Dmel\CG9117 (Metallo-beta-lactamase domain-containing protein 1), Drosophila melanogaster [Q9VMI8]

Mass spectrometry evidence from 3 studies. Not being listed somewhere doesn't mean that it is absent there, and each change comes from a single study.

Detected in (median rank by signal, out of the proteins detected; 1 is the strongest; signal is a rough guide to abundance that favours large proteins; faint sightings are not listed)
* testis; rank 2900 of 5700 (1 study)
* prepupa; rank 4700 of 6900 (1 study)

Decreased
* P. entomophila infection (16 h) vs uninfected [dissected guts of adult female Drosophila melanogaster]: 2.4× (n=5)